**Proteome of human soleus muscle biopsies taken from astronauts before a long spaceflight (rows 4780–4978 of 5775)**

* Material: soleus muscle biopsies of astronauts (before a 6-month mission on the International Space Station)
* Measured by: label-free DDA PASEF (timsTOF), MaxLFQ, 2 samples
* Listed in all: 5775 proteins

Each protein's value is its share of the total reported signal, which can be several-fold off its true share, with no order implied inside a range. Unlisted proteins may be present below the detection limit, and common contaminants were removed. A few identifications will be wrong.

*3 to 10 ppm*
* ATP-binding cassette sub-family B member 10, mitochondrial (ABCB10) [Q9NRK6]
* Tyrosine-protein kinase ABL1 (ABL1) [P00519]
* Golgi resident protein GCP60 (ACBD3) [Q9H3P7]
* AH receptor-interacting protein (AIP) [O00170]
* Adenylate kinase 4, mitochondrial (AK4) [P27144]
* Retinaldehyde dehydrogenase 3 (ALDH1A3) [P47895]
* Ankyrin repeat and MYND domain-containing protein 2 (ANKMY2) [Q8IV38]
* AP-3 complex subunit beta-1 (AP3B1) [O00203]
* AP-3 complex subunit mu-1 (AP3M1) [Q9Y2T2]
* Rho guanine nucleotide exchange factor 12 (ARHGEF12) [Q9NZN5]
* Rho guanine nucleotide exchange factor 17 (ARHGEF17) [Q96PE2]
* Actin-related protein 2/3 complex subunit 4 (ARPC4) [P59998]
* Autophagy-related protein 2 homolog B (ATG2B) [Q96BY7]
* Aurora kinase B (AURKB) [Q96GD4]
* B-cell CLL/lymphoma 9-like protein (BCL9L) [Q86UU0]
* BRCA1-associated protein (BRAP) [Q7Z569]
* Integrator complex assembly factor BRAT1 (BRAT1) [Q6PJG6]
* Calcium-regulated heat-stable protein 1 (CARHSP1) [Q9Y2V2]
* Caskin-2 (CASKIN2) [Q8WXE0]
* Cytosolic arginine sensor for mTORC1 subunit 2 (CASTOR2) [A6NHX0]
* Cystathionine beta-synthase (CBS) [P35520]
* Complement decay-accelerating factor (CD55) [P08174]
* Cell division control protein 45 homolog (CDC45) [O75419]
* Parafibromin (CDC73) [Q6P1J9]
* Cadherin-4 (CDH4) [P55283]
* CDAN1-interacting nuclease 1 (CDIN1) [Q9Y2V0]
* Centrosomal protein of 41 kDa (CEP41) [Q9BYV8]
* Chromodomain-helicase-DNA-binding protein 1-like (CHD1L) [Q86WJ1]
* Cholinephosphotransferase 1 (CHPT1) [Q8WUD6]
* Clathrin interactor 1 (CLINT1) [Q14677]
* CCR4-NOT transcription complex subunit 3 (CNOT3) [O75175]
* COMM domain-containing protein 1 (COMMD1) [Q8N668]
* Polycomb complex protein BMI-1 (COMMD3-BMI1) [R4GMX3]
* Cleavage and polyadenylation specificity factor subunit 3 (CPSF3) [Q9UKF6]
* Cleavage and polyadenylation specificity factor subunit 7 (CPSF7) [Q8N684]
* EF-hand calcium-binding domain-containing protein 4B (CRACR2A) [Q9BSW2]
* Dynactin subunit 3 (DCTN3) [O75935]
* DCN1-like protein 1 (DCUN1D1) [Q96GG9]
* Probable ATP-dependent RNA helicase DDX27 (DDX27) [Q96GQ7]
* DENN domain-containing protein 5A (DENND5A) [Q6IQ26]
* Dynamin-2 (DNM2) [P50570]
* 2-(3-amino-3-carboxypropyl)histidine synthase subunit 2 (DPH2) [Q9BQC3]
* Protein C-mannosyl-transferase DPY19L1 (DPY19L1) [Q2PZI1]
* E3 ubiquitin-protein ligase DTX3L (DTX3L) [Q8TDB6]
* EF-hand domain-containing protein D1 (EFHD1) [Q9BUP0]
* Ephrin-B1 (EFNB1) [P98172]
* Peroxisomal bifunctional enzyme (EHHADH) [Q08426]
* E1A-binding protein p400 (EP400) [Q96L91]
* EVI5-like protein (EVI5L) [Q96CN4]
* Exocyst complex component 8 (EXOC8) [Q8IYI6]
* Exosome complex component 10 (EXOSC10) [Q01780]
* Constitutive coactivator of PPAR-gamma-like protein 2 (FAM120C) [Q9NX05]
* F-box only protein 40 (FBXO40) [Q9UH90]
* Forkhead box protein J3 (FOXJ3) [Q9UPW0]
* Forkhead box protein O1 (FOXO1) [Q12778]
* FERM domain-containing protein 3 (FRMD3) [A2A2Y4]
* GA-binding protein subunit beta-1 (GABPB1) [Q06547]
* H/ACA ribonucleoprotein complex subunit 1 (GAR1) [Q9NY12]
* Transcriptional repressor p66-alpha (GATAD2A) [Q86YP4]
* Lysosomal acid glucosylceramidase (GBA1) [P04062]
* ADP-ribosylation factor-binding protein GGA3 (GGA3) [Q9NZ52]
* GRB10-interacting GYF protein 1 (GIGYF1) [O75420]
* GRB10-interacting GYF protein 2 (GIGYF2) [Q6Y7W6]
* Golgi integral membrane protein 4 (GOLIM4) [O00461]
* Glypican-4 (GPC4) [O75487]
* GPN-loop GTPase 1 (GPN1) [Q9HCN4]
* G-protein-signaling modulator 1 (GPSM1) [Q86YR5]
* Hematopoietic lineage cell-specific protein (HCLS1) [P14317]
* Histone deacetylase 2 (HDAC2) [Q92769]
* 3'-5' exoribonuclease HELZ2 (HELZ2) [Q9BYK8]
* HLA class II histocompatibility antigen, DR alpha chain (HLA-DRA) [P01903]
* Signal peptide peptidase (HM13) [Q8TCT9]
* Hyaluronan mediated motility receptor (HMMR) [O75330]
* Heterogeneous nuclear ribonucleoprotein A0 (HNRNPA0) [Q13151]
* Hippocalcin-like protein 1 (HPCAL1) [P37235]
* Heat shock factor-binding protein 1 (HSBP1) [O75506]
* Serine protease HTRA1 (HTRA1) [Q92743]
* Intercellular adhesion molecule 1 (ICAM1) [P05362]
* Intraflagellar transport protein 25 homolog (IFT25) [Q9Y547]
* Insulin-like growth factor 2 mRNA-binding protein 1 (IGF2BP1) [Q9NZI8]
* Importin-13 (IPO13) [O94829]
* Immunity-related GTPase family Q protein (IRGQ) [Q8WZA9]
* Protein jagged-1 (JAG1) [P78504]
* Probable JmjC domain-containing histone demethylation protein 2C (JMJD1C) [Q15652]
* Lysine-specific demethylase 3B (KDM3B) [Q7LBC6]
* 3-ketodihydrosphingosine reductase (KDSR) [Q06136]
* Kinesin-like protein KIF2C (KIF2C) [Q99661]
* Kelch-like protein 42 (KLHL42) [Q9P2K6]
* Keratin, type II cytoskeletal 7 (KRT7) [P08729]
* Ragulator complex protein LAMTOR3 (LAMTOR3) [Q9UHA4]
* Protein LZIC (LZIC) [Q8WZA0]
* Microtubule-associated protein 9 (MAP9) [Q49MG5]
* MARCKS-related protein (MARCKSL1) [P49006]
* Methionine adenosyltransferase 2 subunit beta (MAT2B) [Q9NZL9]
* Malignant T-cell-amplified sequence 1 (MCTS1/MCTS2) [Q9ULC4]
* Protein-L-histidine N-pros-methyltransferase (METTL9) [Q9H1A3]
* DNA mismatch repair protein Mlh1 (MLH1) [P40692]
* MOB kinase activator 1A (MOB1A/MOB1B) [Q9H8S9]
* Large ribosomal subunit protein mL39 (MRPL39) [Q9NYK5]
* Small ribosomal subunit protein mS34 (MRPS34) [P82930]
* Small ribosomal subunit protein bS6m (MRPS6) [P82932]
* Myocardin-related transcription factor B (MRTFB) [Q9ULH7]
* Nuclear cap-binding protein subunit 1 (NCBP1) [Q09161]
* Neudesin (NENF) [Q9UMX5]
* Neurofibromin (NF1) [P21359]
* Nuclear factor 1 A-type (NFIA) [Q12857]
* Nicotinamide riboside kinase 1 (NMRK1) [Q9NWW6]
* NAD(P)H dehydrogenase [quinone] 1 (NQO1) [P15559]
* Nuclear respiratory factor 1 (NRF1) [Q16656]
* Sterol-4-alpha-carboxylate 3-dehydrogenase, decarboxylating (NSDHL) [Q15738]
* Nucleotide triphosphate diphosphatase NUDT15 (NUDT15) [Q9NV35]
* Oxysterol-binding protein-related protein 1 (OSBPL1A) [Q9BXW6]
* Oxysterol-binding protein-related protein 8 (OSBPL8) [Q9BZF1]
* Prolyl 4-hydroxylase subunit alpha-2 (P4HA2) [O15460]
* Programmed cell death protein 2 (PDCD2) [Q16342]
* Peroxisome biogenesis factor 10 (PEX10) [O60683]
* Pirin (PIR) [O00625]
* Plakophilin-3 (PKP3) [Q9Y446]
* Pleckstrin homology domain-containing family A member 5 (PLEKHA5) [Q9HAU0]
* Plexin domain-containing protein 2 (PLXDC2) [Q6UX71]
* Patatin-like phospholipase domain-containing protein 7 (PNPLA7) [Q6ZV29]
* DNA polymerase delta catalytic subunit (POLD1) [P28340]
* DNA-directed RNA polymerase III subunit RPC1 (POLR3A) [O14802]
* Protein phosphatase 1J (PPM1J) [Q5JR12]
* E3 ubiquitin-protein ligase PPP1R11 (PPP1R11) [O60927]
* Phostensin (PPP1R18) [Q6NYC8]
* Calcineurin subunit B type 1 (PPP3R1) [P63098]
* Serine/threonine-protein phosphatase 6 regulatory subunit 1 (PPP6R1) [Q9UPN7]
* Protein kinase C theta type (PRKCQ) [Q04759]
* Proline-rich basic protein 1 (PROB1) [E7EW31]
* Proline-rich protein 15 (PRR15) [Q8IV56]
* Polypyrimidine tract-binding protein 1 (PTBP1) [P26599]
* Prostaglandin E synthase 3 (PTGES3) [Q15185]
* Protein-tyrosine kinase 2-beta (PTK2B) [Q14289]
* Glutamyl-tRNA(Gln) amidotransferase subunit A, mitochondrial (QRSL1) [Q9H0R6]
* Rab11 family-interacting protein 5 (RAB11FIP5) [Q9BXF6]
* Double-strand-break repair protein rad21 homolog (RAD21) [O60216]
* RB1-inducible coiled-coil protein 1 (RB1CC1) [Q8TDY2]
* RNA binding protein fox-1 homolog 2 (RBFOX2) [O43251]
* REST corepressor 1 (RCOR1) [Q9UKL0]
* Chaperone Ric-8A (RIC8A) [Q9NPQ8]
* E3 ubiquitin-protein ligase RNF115 (RNF115) [Q9Y4L5]
* Replication protein A 70 kDa DNA-binding subunit (RPA1) [P27694]
* Scaffold attachment factor B2 (SAFB2) [Q14151]
* Sodium channel protein type 4 subunit alpha (SCN4A) [P35499]
* Syntenin-1 (SDCBP) [O00560]
* Splicing regulator SDE2 (SDE2) [Q6IQ49]
* Protein transport protein Sec16A (SEC16A) [O15027]
* Sentrin-specific protease 3 (SENP3) [Q9H4L4]
* Protein Z-dependent protease inhibitor (SERPINA10) [Q9UK55]
* Serpin B8 (SERPINB8) [P50452]
* Serpin H1 (SERPINH1) [P50454]
* Histone-lysine N-methyltransferase SETDB1 (SETDB1) [Q15047]
* Sideroflexin-3 (SFXN3) [Q9BWM7]
* Small glutamine-rich tetratricopeptide repeat-containing protein beta (SGTB) [Q96EQ0]
* SH3 domain-binding protein 5-like (SH3BP5L) [Q7L8J4]
* Neutral amino acid transporter A (SLC1A4) [P43007]
* Sodium-dependent phosphate transporter 1 (SLC20A1) [Q8WUM9]
* Solute carrier family 35 member E1 (SLC35E1) [Q96K37]
* Sodium-coupled neutral amino acid symporter 2 (SLC38A2) [Q96QD8]
* SWI/SNF complex subunit SMARCC2 (SMARCC2) [Q8TAQ2]
* Sorting nexin-9 (SNX9) [Q9Y5X1]
* Speriolin-like protein (SPATC1L) [Q9H0A9]
* Msx2-interacting protein (SPEN) [Q96T58]
* Serine palmitoyltransferase 1 (SPTLC1) [O15269]
* Single-stranded DNA-binding protein 2 (SSBP2/SSBP3) [P81877]
* Protein phosphatase Slingshot homolog 2 (SSH2) [Q76I76]
* Signal transducer and activator of transcription 6 (STAT6) [P42226]
* STING ER exit protein (STEEP1) [Q9H5V9]
* Syntaxin-18 (STX18) [Q9P2W9]
* Syntaxin-binding protein 2 (STXBP2) [Q15833]
* TGF-beta-activated kinase 1 and MAP3K7-binding protein 1 (TAB1) [Q15750]
* Protein TASOR 2 (TASOR2) [Q5VWN6]
* Tax1-binding protein 1 (TAX1BP1) [Q86VP1]
* TBC domain-containing protein kinase-like protein (TBCK) [Q8TEA7]
* Terminal nucleotidyltransferase 4B (TENT4B) [Q8NDF8]
* Tissue factor pathway inhibitor 2 (TFPI2) [P48307]
* Nucleolysin TIAR (TIAL1) [Q01085]
* Transmembrane 6 superfamily member 1 (TM6SF1) [Q9BZW5]
* Transmembrane protein 104 (TMEM104) [Q8NE00]
* TNFAIP3-interacting protein 1 (TNIP1) [Q15025]
* Tripartite motif-containing protein 26 (TRIM26) [Q12899]
* E3 ubiquitin-protein ligase TRIM4 (TRIM4) [Q9C037]
* tRNA methyltransferase 10 homolog A (TRMT10A) [Q8TBZ6]
* tRNA:m(4)X modification enzyme TRM13 homolog (TRMT13) [Q9NUP7]
* CCA tRNA nucleotidyltransferase 1, mitochondrial (TRNT1) [Q96Q11]
* Tetratricopeptide repeat protein 17 (TTC17) [Q96AE7]
* Transcription termination factor 1 (TTF1) [Q15361]
* Thioredoxin domain-containing protein 5 (TXNDC5) [Q8NBS9]
* Protein UXT (UXT) [Q9UBK9]
* Intermembrane lipid transfer protein VPS13D (VPS13D) [Q5THJ4]
* Vacuolar protein sorting-associated protein 45 (VPS45) [Q9NRW7]
* WW domain-binding protein 11 (WBP11) [Q9Y2W2]
* WD repeat-containing protein 55 (WDR55) [Q9H6Y2]
* DNA repair protein XRCC1 (XRCC1) [P18887]
* Zinc finger and BTB domain-containing protein 7A (ZBTB7A) [O95365]
* Zinc finger E-box-binding homeobox 1 (ZEB1) [P37275]
* NFX1-type zinc finger-containing protein 1 (ZNFX1) [Q9P2E3]
* Protein ZNRD2 (ZNRD2) [O60232]